**TBC1D4 (TBC1 domain family member 4) in Bos taurus**

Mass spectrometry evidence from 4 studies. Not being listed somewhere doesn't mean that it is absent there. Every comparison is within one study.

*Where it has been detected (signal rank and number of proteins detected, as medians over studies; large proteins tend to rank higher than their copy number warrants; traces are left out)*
corpus luteum; #1100 of 1700 (1 study)
testis; #1900 of 4400 (1 study)
granulosa cells; #2000 of 4100 (1 study)
kidney; #2600 of 5200 (1 study)